**Thtpa Thiamine-triphosphatase, Mus musculus [Q8JZL3]**

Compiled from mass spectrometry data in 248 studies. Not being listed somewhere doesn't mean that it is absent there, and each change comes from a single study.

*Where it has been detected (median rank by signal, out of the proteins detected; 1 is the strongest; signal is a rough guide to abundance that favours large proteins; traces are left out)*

muscle-tendon junction	#910 of 3400 (1 study)
quadriceps muscle	#1400 of 4200 (2 studies, 1200 to 1600)
cultured microglia	#2000 of 7000 (1 study)
renal proximal tubule cells	#1100 of 2000 (1 study)
tibialis anterior muscle	#1100 of 2000 (1 study)
cortex	#2100 of 6700 (1 study)
gonadal adipose tissue	#2100 of 6400 (1 study)
rectus femoris muscle	#1400 of 2700 (1 study)
gastrocnemius muscle	#1700 of 3800 (4 studies, 1400 to 1800)
neuroblastoma tumor	#2600 of 8200 (2 studies, 1700 to 3500)
lens fiber cells	#1400 of 2300 (1 study)
soleus muscle	#2000 of 4500 (6 studies, 1300 to 3200)
spinal cord	#2200 of 5400 (2 studies, 990 to 3400)
large intestine	#2600 of 7300 (1 study)
immortalized macrophages	#2100 of 4900 (1 study)
heart	#2100 of 4700 (16 studies, middle half 1800 to 2500)
midbrain	#2200 of 5100 (1 study)
skeletal muscle	#1900 of 3700 (11 studies, middle half 1600 to 2400)
ventral tegmental area	#1800 of 3200 (1 study)
pancreatic islets	#2800 of 7200 (4 studies, 1700 to 4100)
liver	#2400 of 5400 (54 studies, middle half 2000 to 3000)
nucleus accumbens	#2400 of 5400 (1 study)
sciatic nerve	#2800 of 6700 (4 studies, 1300 to 3100)
left ventricle	#2400 of 4900 (4 studies, 1600 to 2900)
hypothalamus	#2800 of 6300 (5 studies, 1600 to 4100)
peritoneal macrophages	#2900 of 6800 (1 study)
hippocampus	#2800 of 6000 (15 studies, middle half 2400 to 3400)
cortico-hippocampal neurons	#2200 of 4000 (1 study)
lung adenocarcinoma cells	#2700 of 5500 (1 study)
microglia	#2900 of 6300 (7 studies, 2500 to 5100)
pluripotent stem cells	#3000 of 7000 (1 study)
intestine	#3300 of 7800 (2 studies, 2400 to 4100)
right ventricle	#2600 of 5000 (2 studies, 2400 to 2900)
peripheral nerve	#2100 of 2900 (1 study)
tendon	#2300 of 3600 (1 study)
muscle	#2300 of 3500 (1 study)
kidney tubules	#3000 of 6100 (2 studies)
cerebellum	#3100 of 6500 (4 studies, 2100 to 4800)
right atrium	#2900 of 5500 (1 study)
subcutaneous white adipose tissue	#3300 of 7100 (2 studies, 2400 to 4200)
kidney	#3200 of 6700 (10 studies, middle half 3000 to 3600)
MIN6 cells	#3600 of 8300 (1 study)
splenic red pulp macrophages	#3200 of 6400 (1 study)
bone marrow inflammatory monocytes	#3300 of 6700 (1 study)
embryonic cerebral cortex	#3200 of 6200 (2 studies, 2900 to 3400)
sublingual gland	#2500 of 3900 (1 study)
jejunum	#3600 of 7600 (2 studies, 3000 to 4100)
left atrium	#3000 of 5500 (1 study)
brain	#3200 of 5900 (24 studies, middle half 2500 to 3500)
pancreatic cancer organoids	#2900 of 5100 (1 study)
heart left ventricle	#2800 of 4600 (2 studies, 2700 to 2900)
AML12 cells	#3200 of 5800 (2 studies, 2200 to 4100)
cortical neurons	#3500 of 7000 (2 studies, 2100 to 4900)
pancreatic epithelial cells	#3100 of 5400 (1 study)
round spermatids	#3500 of 7000 (1 study)
natural killer cells	#2900 of 4600 (1 study)
thalamus	#4000 of 8800 (1 study)
astrocytes	#3500 of 6800 (2 studies, 3000 to 4100)
cortical astrocytes	#3500 of 6500 (1 study)
diaphragm	#3400 of 6100 (1 study)
hepatocytes	#3800 of 7600 (3 studies, 700 to 5000)
cerebral cortex	#3600 of 6800 (7 studies, 1400 to 4700)
lung fibroblasts	#3700 of 7100 (1 study)
prefrontal cortex	#3100 of 5100 (3 studies, 3100 to 4000)
ovary	#3600 of 6900 (2 studies, 3300 to 3900)
stomach	#3800 of 7700 (3 studies, 2700 to 4600)
forebrain	#3800 of 7600 (1 study)
lung	#3900 of 7700 (6 studies, 2500 to 5200)
epididymal white adipose tissue	#3700 of 6700 (2 studies, 3200 to 4200)
BV-2 cells	#3900 of 7100 (2 studies, 3800 to 3900)
brown adipose tissue	#3600 of 6000 (3 studies, 2900 to 4100)
Ba/F3 cells	#3400 of 5300 (2 studies, 3200 to 3600)
RAW264.7 cells	#3300 of 4900 (1 study)
subcutaneous adipose tissue	#3700 of 6200 (2 studies, 2300 to 5100)
spleen	#4200 of 7800 (6 studies, 3000 to 5000)
NSC-34 cells	#3800 of 6300 (1 study)
adipose tissue	#3900 of 6500 (1 study)
visceral adipose tissue	#3900 of 6400 (2 studies, 2700 to 5100)
N9 microglia	#3900 of 6300 (1 study)
retina	#4000 of 6800 (2 studies, 3800 to 4300)
immortalized bone marrow-derived macrophages	#3600 of 5400 (2 studies, 2800 to 4400)
neocortex	#3600 of 5100 (1 study)
mast cells	#4000 of 6600 (1 study)
bone marrow-derived macrophages	#4200 of 7200 (2 studies, 4000 to 4400)
embryonic stem cells	#4000 of 6300 (2 studies, 2900 to 5100)
thymus	#4500 of 7900 (2 studies, 4200 to 4700)
striatum	#3800 of 5700 (5 studies, 2400 to 5200)
small intestine	#4200 of 6900 (1 study)
MH22a cells	#4100 of 6300 (1 study)
bone marrow	#4500 of 7600 (2 studies, 3400 to 5600)
kidney glomerulus	#5000 of 8800 (1 study)
femur	#4200 of 6200 (1 study)
Th2 cells	#4600 of 7200 (1 study)
colon	#5100 of 8800 (3 studies, 4800 to 6700)
blood progenitor cells	#4900 of 8300 (1 study)
podocytes	#4700 of 7400 (1 study)
IMG microglial cells	#4800 of 7700 (2 studies, 4800 to 4900)
embryonic fibroblasts	#4800 of 7700 (2 studies, 4200 to 5500)
forearm bone	#4400 of 6400 (1 study)
hematopoietic progenitor cells	#4600 of 6600 (1 study)
CD8+ T cells	#4800 of 7100 (3 studies, 2100 to 5400)
glomeruli	#5700 of 9700 (1 study)
dorsal root ganglion	#5100 of 7900 (3 studies, 2700 to 6400)
ML-1 cells	#4800 of 7000 (1 study)
spermatogonia	#5000 of 7300 (1 study)
B cells	#5100 of 7500 (1 study)
embryo head	#5100 of 7400 (1 study)
testis	#5700 of 8900 (2 studies, 5000 to 6300)
spinal cord macrophages	#5500 of 8400 (1 study)
gonadal white adipocytes	#5300 of 7600 (1 study)
primary neurons	#6000 of 9200 (1 study)

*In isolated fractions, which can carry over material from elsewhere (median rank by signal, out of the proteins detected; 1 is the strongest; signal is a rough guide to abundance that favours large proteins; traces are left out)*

bone marrow, membranes	#1800 of 8500 (1 study)
bone marrow, cytoplasm	#2200 of 7300 (1 study)

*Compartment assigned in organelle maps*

cytoplasm	liver

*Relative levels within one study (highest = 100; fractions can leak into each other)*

liver 100, brain 50, kidney 48
skeletal muscle 100, liver 83, heart 66, kidney 55, down to lung 23
sciatic nerve 100, dorsal spinal cord 84, dorsal root ganglion 37, paw skin 35
fractions of neural stem cells: cytosol 100, whole 48, nucleus 8

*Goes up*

trametinib plus nintedanib (3 days) vs untreated [secreted proteins in concentrated culture supernatant of mouse 9091 pancreatic cancer cells]: 2× (n=3)
trametinib plus nintedanib (7 days) vs untreated [secreted proteins in concentrated culture supernatant of mouse 9091 pancreatic cancer cells]: 1.8× (n=3)
diet-induced obesity (high-fat diet) vs normal chow control [brown adipose tissue of adult male C57BL/6J mice]: 1.5× (n=6)
early diplotene vs late pachytene spermatocytes [sorted male germ cells from mouse testis]: 1.6× (n=3)

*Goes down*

LPS + IL-4 stimulation vs naive [primary B cells from mouse lymph nodes, activated in culture]: quantified only in naive (n=3)
LPS and IL-4 (24 h) vs naive [CD19+ B cells sorted from lymph nodes of adult C57BL/6 mice]: 4.4× (n=3)
anti-CD40 + IL-4 (40 h) vs naive [B cells purified from lymph nodes of adult C57BL/6 mice]: 5.8× (n=3)
anti-IgM + anti-CD40 + IL-4 (40 h) vs naive [B cells purified from lymph nodes of adult C57BL/6 mice]: 2.5× (n=3)
anti-IgM + IL-4 (40 h) vs naive [B cells purified from lymph nodes of adult C57BL/6 mice]: 2.3× (n=3)
GATA-2 -77 enhancer mutant vs wild type [FACS-sorted blood progenitor cells from mice]: 1.6× (n=3)
sorafenib vs DMSO [C2C12 mouse myotubes]: 1.6× (n=3)
CD3/CD28 stimulation for 48 h vs not stimulated, Foxk1 knockout [CD8+ T cells from wild-type mice]: 2.9× (n=4)
AAV wild-type Rbm20 vs PBS, in wild-type mice [hearts of mice]: 1.3× (n=4)
extracellular Kdo2-lipid A (1 ng/mL, 24 h) vs untreated [immortalized bone-marrow-derived macrophages from mice]: 5× (n=3)
Pam3CSK4 priming then transfected Kdo2-lipid A vs untreated [immortalized bone-marrow-derived macrophages from mice]: 5.7× (n=3)
LPS (6 h) vs untreated [immortalized mouse macrophages (wild type)]: 2.2× (n=3)
LPS (24 h) vs untreated [immortalized mouse macrophages (wild type)]: 1.9× (n=3)
LPS (6 h) vs untreated, in MARCKS knockout cells [immortalized mouse macrophages with CRISPR MARCKS knockout]: 2.1× (n=3)
LPS (24 h) vs untreated, in MARCKS knockout cells [immortalized mouse macrophages with CRISPR MARCKS knockout]: 2.5× (n=3)
wild-type Citrobacter rodentium infection vs uninfected [intestinal epithelial cells isolated from the colon of mice]: 1.4× (n=2)
Slc6a6 (TauT) knockout vs wild type [Lin-negative leukemia stem cells sorted from spleens of leukemic mice]: 1.6× (n=5)
hepatocyte Tsc1 knockout with RagA GTP vs wild type [livers of adult female mice after 24 h fasting]: 1.3× (n=4)
24 h 2D culture of primary hepatocytes vs whole liver [primary hepatocytes isolated from liver of adult male C57BL/6NTac mice and 2D-cultured vs liver of adult male C57BL/6NTac mice]: 3.5× (n=8)
LPS vs untreated, in ROSA control knockout cells [RAW264.7-Dox-Cas9 mouse macrophage cells with Cas9 induced by doxycycline]: 3.2× (n=3)
zygotene vs leptotene spermatocytes [sorted male germ cells from mouse testis]: 1.8× (n=3)

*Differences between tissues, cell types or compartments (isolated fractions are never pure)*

dorsal spinal cord vs dorsal root ganglia [Mus musculus]: 2.3× higher (n=6)
liver vs brain [Mus musculus]: 2× higher (n=2)
nucleus vs whole cell input [mouse neural stem cells]: 6.3× lower (n=4)
nucleus vs cytosol [mouse neural stem cells]: 13× lower (n=4)
pDC vs cDC2 [Mus musculus]: 1.8× higher (n=4)
tendon vs central muscle [soleus muscle of mice, dissected into parts]: 3.5× lower (n=4)
tendon vs muscle-tendon junction [soleus muscle of mice, dissected into parts]: 3.4× lower (n=4)